## ATXN2 Ataxin-2 in Homo sapiens (entries 1 to 232 of 696)

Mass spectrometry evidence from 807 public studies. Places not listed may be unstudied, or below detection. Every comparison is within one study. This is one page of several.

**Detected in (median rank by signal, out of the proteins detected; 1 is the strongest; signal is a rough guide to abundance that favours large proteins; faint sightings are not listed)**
cardiac organoids  #310 of 6600 (1 study)
MCF7 and T47D cells  #820 of 7400 (1 study)
RERF-LC-KJ cells  #540 of 3300 (1 study)
HFFF2 cells (Homo sapiens with Human betaherpesvirus 5)  #850 of 6800 (1 study)
luminal progenitor cells  #790 of 5800 (1 study)
metastatic pancreatic ductal adenocarcinoma tumor  #880 of 7000 (1 study)
fibroblasts (Homo sapiens with Murine respirovirus)  #910 of 7300 (1 study)
LM2 cells  #910 of 7400 (1 study)
mesangial cells  #880 of 6800 (1 study)
SNU-C5 cells (Homo sapiens with Escherichia coli)  #1000 of 9100 (1 study)
GSC456 glioblastoma stem cells  #920 of 7000 (1 study)
SNU-C5 cells  #1000 of 8000 (1 study)
KM12L4a cells  #860 of 5600 (1 study)
NCI-H929 cells  #1100 of 8500 (1 study)
TIG-3 cells  #950 of 6700 (1 study)
iPSC-derived retinal pigment epithelium  #1000 of 7600 (1 study)
JJN-3 cells  #1100 of 8400 (1 study)
KM12 cells  #900 of 5500 (2 studies, 850 to 950)
iPSC-derived neuronal cells  #1100 of 7600 (1 study)
placental villi (Homo sapiens with Zika virus)  #700 of 3200 (1 study)
HFFF-TERT fibroblasts (Homo sapiens with Human betaherpesvirus 5)  #1000 of 7000 (2 studies, 660 to 1400)
placental villi  #740 of 3200 (1 study)
soleus muscle  #1000 of 5800 (1 study)
GP2d cells  #1000 of 6200 (1 study)
ovarian clear cell carcinoma cells  #1000 of 6100 (1 study)
D283 Med cells  #1300 of 9600 (1 study)
fibroblasts (Homo sapiens with human cytomegalovirus)  #1100 of 6600 (1 study)
KCNR cells  #1300 of 8700 (1 study)
BT-20 cells  #1200 of 8100 (1 study)
kidney tubular epithelial cells  #1400 of 9200 (1 study)
bone marrow mesenchymal stem cells  #1200 of 7100 (1 study)
tumor  #1100 of 6200 (1 study)
K029A cells  #1200 of 6600 (1 study)
Ewing sarcoma cells  #1200 of 7300 (1 study)
LX-2 cells  #1200 of 7300 (2 studies, 1100 to 1400)
T2 cells  #990 of 4700 (1 study)
SK-MEL-28 cells  #1500 of 11000 (1 study)
THP-1 macrophages (Homo sapiens with Vaccinia virus)  #1200 of 7200 (1 study)
giant cell tumor of bone cells  #1200 of 7000 (1 study)
Mast97 cells  #1400 of 8700 (1 study)
MAST109 cells  #1400 of 8700 (1 study)
fibroblasts (Homo sapiens with Human betaherpesvirus 5)  #1200 of 6900 (1 study)
mesenchymal stem cells  #1200 of 6300 (3 studies, 1100 to 1500)
osteoblasts  #1300 of 7100 (1 study)
HFFF2 cells  #1200 of 6700 (1 study)
SCC13 cells  #1000 of 4400 (1 study)
HFFF-TERT fibroblasts  #1400 of 6900 (2 studies, 780 to 2000)
HFFF-TERT fibroblasts (Homo sapiens with Vaccinia virus)  #1400 of 6900 (2 studies, 760 to 2000)
SK-N-SH cells (Homo sapiens with Severe acute respiratory syndrome coronavirus 2)  #1100 of 4600 (1 study)
osteosarcoma cells  #1400 of 7100 (1 study)
Huh7 cells (Homo sapiens with MERS coronavirus)  #1400 of 6900 (1 study)
embryoid bodies  #1500 of 7200 (1 study)
CHME3 cells  #1100 of 3800 (1 study)
OVCAR-8 cells  #1400 of 6000 (3 studies, 1100 to 2200)
AC16 cells (Homo sapiens with Severe acute respiratory syndrome coronavirus 2)  #1200 of 4400 (1 study)
KBM-7 cells  #1500 of 7500 (1 study)
NCI-H1568 cells  #1500 of 7200 (1 study)
Patu-T cells  #950 of 2800 (1 study)
NALM-6 cells  #1600 of 8100 (1 study)
iPSC-derived neural cells  #1700 of 8300 (1 study)
foreskin fibroblasts  #1300 of 4900 (2 studies, 1100 to 1500)
renal proximal tubular epithelial cells  #1600 of 7500 (1 study)
SEM cells  #1700 of 8100 (1 study)
SKOV3-IP1 cells  #1500 of 6300 (1 study)
renal proximal tubular epithelial cells (Homo sapiens with BK polyomavirus)  #1600 of 7500 (1 study)
urothelial cells  #1600 of 7500 (1 study)
T-ALL cells  #1600 of 7500 (1 study)
low-grade serous ovarian carcinoma cell lines  #1400 of 5500 (1 study)
HCCLM3 cells  #1500 of 5800 (1 study)
naive pluripotent stem cells  #1300 of 4300 (1 study)
pancreatic neuroendocrine neoplasm  #1600 of 7000 (1 study)
urothelial cells (Homo sapiens with BK polyomavirus)  #1700 of 7500 (1 study)
1321N1 cells  #2000 of 11000 (1 study)
HK-2 cells (Homo sapiens with Severe acute respiratory syndrome coronavirus 2)  #1300 of 4300 (1 study)
Kasumi-1 cells  #1300 of 4500 (3 studies, 1200 to 2600)
1BR3-hTERT cells  #1800 of 7400 (1 study)
LS180 cells  #2200 of 11000 (1 study)
hTERT RPE-1 cells  #1800 of 7100 (3 studies, 920 to 2000)
LNCaP AI cells  #1700 of 6700 (1 study)
testis  #1600 of 5700 (1 study)
HEK293 Flp-In cells  #1900 of 8400 (1 study)
LGG275 astrocytoma cells  #1500 of 5300 (1 study)
MD55A3 cells  #1900 of 7700 (1 study)
hepatic stellate cells  #1700 of 6400 (1 study)
HaCaT cells (Homo sapiens with Human alphaherpesvirus 1)  #1600 of 5800 (1 study)
cancer cell lines  #1800 of 6900 (2 studies, 1200 to 2400)
A549-hACE2 cells (Homo sapiens with Severe acute respiratory syndrome coronavirus 2)  #1800 of 6700 (1 study)
cultured cancer cells  #2000 of 8300 (1 study)
KM12C cells  #1800 of 6800 (1 study)
bronchial epithelial cells (Homo sapiens with Severe acute respiratory syndrome coronavirus 2)  #1600 of 5400 (1 study)
KMS-34 cells  #1500 of 4700 (1 study)
ERα-CALUX cells  #1500 of 4700 (1 study)
RKO cells  #1700 of 5600 (8 studies, middle half 1500 to 1800)
OECM-1 cells  #1800 of 6700 (1 study)
iPSC-derived astrocytes (Homo sapiens with JC polyomavirus)  #1900 of 7600 (1 study)
U1 cells (Homo sapiens with Human immunodeficiency virus 1)  #1800 of 6400 (1 study)
BLM cells  #2000 of 7700 (1 study)
MRC-5 cells  #1300 of 3500 (1 study)
HT-1080 cells  #1600 of 5000 (5 studies, 1200 to 3200)
HCT-15 cells  #1700 of 5900 (2 studies, 910 to 2600)
KM12SM cells  #1900 of 6700 (1 study)
lymphoma cell lines  #2200 of 9100 (1 study)
cultured breast cell line  #1900 of 6900 (1 study)
A549-hACE2 cells  #1900 of 6700 (1 study)
Panc 10.05 cells  #1700 of 5500 (1 study)
iPSC-derived midbrain progenitor cells  #1900 of 6700 (1 study)
A-498 cells  #2000 of 7400 (1 study)
SW1990 cells  #2000 of 7000 (1 study)
SK-MEL-2 cells  #1900 of 6600 (1 study)
dental pulp stem cells  #1600 of 4400 (1 study)
22Rv1 cells  #1700 of 5200 (7 studies, 660 to 3500)
U937 cells  #1800 of 5800 (5 studies, 380 to 3100)
urothelial tumoroids  #1500 of 3800 (1 study)
Flp-In 293 cells  #2100 of 7700 (1 study)
OE33 cells  #1800 of 5500 (1 study)
pancreatic cancer cell lines  #1400 of 3500 (1 study)
Huh7 cells (Homo sapiens with Severe acute respiratory syndrome coronavirus 2)  #1900 of 5900 (2 studies, 1700 to 2000)
HCA2 fibroblasts  #1100 of 2000 (1 study)
bronchial epithelial cells (Homo sapiens with Severe acute respiratory syndrome-related coronavirus)  #1800 of 5400 (1 study)
K562 cells  #1900 of 6200 (19 studies, middle half 1500 to 2500)
induced neurons  #2100 of 7600 (3 studies, 1800 to 3500)
colon cancer cells  #1900 of 6100 (1 study)
liver sinusoidal endothelial cells  #2000 of 6800 (1 study)
myotubes  #1700 of 4800 (1 study)
bronchial epithelial cells  #1700 of 4600 (2 studies, 1500 to 1900)
H460 cells  #2000 of 6500 (1 study)
trophectoderm-like cells  #2300 of 8600 (1 study)
A375R cells  #1900 of 5600 (1 study)
H441 cells  #2200 of 7700 (2 studies, 1600 to 2800)
valve interstitial cells  #2200 of 7600 (1 study)
HMC3 cells  #2300 of 8100 (2 studies, 2200 to 2300)
Hep3B2.1-7 cells  #2000 of 6600 (1 study)
ARPE-19 cells  #2000 of 6600 (2 studies, 1100 to 3000)
myoblasts  #1500 of 3400 (1 study)
motor cortex  #1400 of 3000 (1 study)
ACHN cells  #1500 of 3400 (1 study)
cholangiocytes  #2200 of 7500 (1 study)
myoblasts (Homo sapiens with Zika virus)  #1500 of 3300 (1 study)
UT-7 cells  #2000 of 5900 (1 study)
Calu-3 cells  #2200 of 7400 (2 studies, 2000 to 2500)
293T cells  #2200 of 7600 (1 study)
astrocytes  #1900 of 5600 (1 study)
293T cells (Homo sapiens with Severe acute respiratory syndrome coronavirus 2)  #2300 of 7600 (1 study)
LM3 cells  #1900 of 5300 (1 study)
melanoma cells  #2300 of 7400 (1 study)
HEK293T cells  #1900 of 5400 (39 studies, middle half 1300 to 2400)
A431/CCKBR cells  #1600 of 3500 (1 study)
A549 cells (Homo sapiens with Influenza A virus)  #2200 of 7100 (4 studies, 1500 to 2800)
midbrain organoids  #1700 of 4400 (2 studies, 1500 to 2000)
AC16 cells  #2100 of 6500 (2 studies, 1700 to 2600)
cerebral organoids  #2100 of 6500 (6 studies, 1700 to 3700)
HCT116 cells  #2000 of 5800 (27 studies, middle half 1700 to 2600)
BT-549 cells  #2200 of 7000 (3 studies, 1100 to 2500)
SK-BR-3 cells  #2000 of 5700 (2 studies, 1500 to 2400)
A431 cells  #2400 of 8000 (2 studies, 2100 to 2700)
articular chondrocytes  #2300 of 7200 (1 study)
NB1 cells  #2400 of 8300 (2 studies, 1400 to 3400)
glioma stem cells  #2200 of 7000 (3 studies, 1600 to 2600)
induced pluripotent stem cells  #2300 of 7700 (14 studies, middle half 1900 to 3000)
MDA-MB-231 cells  #1900 of 4900 (25 studies, middle half 1600 to 2300)
Calu-3 cells (Homo sapiens with Severe acute respiratory syndrome coronavirus 2)  #2300 of 7400 (4 studies, 1800 to 2500)
PSN1 cells  #2500 of 8900 (1 study)
WI-38 cells  #1400 of 2500 (1 study)
dermal microvascular endothelial cells  #2200 of 6700 (2 studies, 1700 to 2700)
SK-N-BE(2) cells (Homo sapiens with Human alphaherpesvirus 3)  #2000 of 5600 (1 study)
urothelial tumor cells  #1700 of 3700 (1 study)
DU145 cells  #2100 of 6200 (2 studies, 1700 to 2500)
BE(2)-C cells  #2000 of 5400 (2 studies, 1500 to 2500)
Ishikawa cells  #2000 of 5400 (2 studies, 1400 to 2600)
NBL-S cells  #1700 of 3900 (1 study)
kidney tubulointerstitium  #2200 of 6800 (1 study)
Huh7 cells  #2400 of 7500 (8 studies, middle half 2000 to 2800)
liver spheroids  #2100 of 5900 (1 study)
A549 cells (Homo sapiens with Human adenovirus C serotype 5)  #2100 of 5600 (1 study)
A549 cells (Homo sapiens with Severe acute respiratory syndrome coronavirus 2)  #1800 of 4500 (3 studies, 790 to 2300)
H1299 cells  #2400 of 7500 (2 studies, 2200 to 2500)
EBC-1 cells  #2300 of 7100 (1 study)
spleen  #1600 of 3200 (1 study)
HFFF-TERT fibroblasts (Homo sapiens with human cytomegalovirus)  #2100 of 5800 (1 study)
HFF-1 cells (Homo sapiens with Human betaherpesvirus 5)  #2000 of 5100 (1 study)
SK-MEL-147 cells  #2500 of 8000 (1 study)
T-REx-293 cells  #2300 of 7100 (2 studies, 2100 to 2600)
A1847 cells  #1800 of 4400 (1 study)
A673 cells  #2100 of 5900 (2 studies, 1600 to 2600)
meibomian gland carcinoma cells  #1700 of 3800 (1 study)
SUIT-2.028 cells  #1200 of 1700 (1 study)
HEL cells  #2100 of 5500 (1 study)
cartilage chondrocytes  #1600 of 3100 (1 study)
RC-K8 cells  #2500 of 7800 (1 study)
PL45 cells  #1400 of 2500 (1 study)
HEL92.1.7 cells  #2100 of 5800 (1 study)
Huh7 cells (Homo sapiens with SARS coronavirus)  #2300 of 6500 (1 study)
HEK293 cells  #2300 of 6600 (39 studies, middle half 1900 to 2800)
SNU-423 cells  #2300 of 6600 (1 study)
astrocytes (Homo sapiens with Severe acute respiratory syndrome coronavirus 2)  #2100 of 5600 (1 study)
RPE1 cells  #1900 of 4600 (3 studies, 1200 to 2800)
Ewing sarcoma xenograft tumors (Homo sapiens with Mus musculus)  #2100 of 5600 (1 study)
HPAC cells  #2200 of 6100 (1 study)
A2780 cells  #2200 of 6100 (4 studies, 1300 to 2900)
trophectoderm stem cells  #1600 of 3000 (1 study)
astrocytes (Homo sapiens with Human immunodeficiency virus 1 with Severe acute respiratory syndrome coronavirus 2)  #2200 of 5600 (1 study)
AsPC-1 cells  #2100 of 5300 (2 studies, 1900 to 2300)
glioblastoma cells  #2500 of 7200 (3 studies, 2500 to 3800)
SK-N-BE(2) cells  #2400 of 6600 (2 studies, 2200 to 2500)
placenta barrier model  #2400 of 7000 (1 study)
SK-OV-3 cells  #1900 of 4400 (4 studies, 900 to 3100)
synovial membrane  #2400 of 7000 (1 study)
A549 cells  #2300 of 6400 (22 studies, middle half 1800 to 3000)
U2OS cells  #2400 of 6500 (14 studies, middle half 2000 to 2900)
intrahepatic cholangiocarcinoma cell lines  #1500 of 2700 (1 study)
iPSC-derived myoblasts  #2200 of 5700 (1 study)
hepatocytes  #2100 of 5200 (2 studies, 2100 to 2200)
SH-SY5Y cells  #2600 of 7500 (12 studies, middle half 2200 to 3000)
SU.86.86 cells  #2600 of 7900 (1 study)
HFF-1 cells  #2000 of 4700 (4 studies, 1700 to 3000)
RCC4 cells  #2400 of 6300 (1 study)
skeletal muscle fibers  #1700 of 3200 (1 study)
liver endothelial cells  #2700 of 8400 (1 study)
blood outgrowth endothelial cells  #2700 of 8300 (1 study)
NT2 cells  #2300 of 6100 (2 studies, 1300 to 3400)
dermal lymphatic endothelial cells  #2000 of 4600 (1 study)
LS174T cells  #2100 of 4700 (2 studies, 1800 to 2300)
neuroblastoma cells  #1900 of 3800 (1 study)
HAP1 cells  #2500 of 7100 (11 studies, middle half 1400 to 3400)
PANC-1 and stellate cell co-culture  #1400 of 2200 (1 study)
iPSC-derived astrocytes  #2500 of 6800 (4 studies, 1900 to 4400)
Hs 578T cells  #2300 of 5600 (2 studies, 1900 to 2600)
differentiated neural progenitor cells  #2300 of 5900 (1 study)
T24 cells  #2700 of 7700 (2 studies, 2000 to 3400)
stem cell-derived cerebral organoids  #2300 of 5600 (1 study)
MOLT-4 cells  #2300 of 5600 (2 studies, 1500 to 3000)
dermal fibroblasts  #2300 of 5700 (8 studies, middle half 2100 to 2500)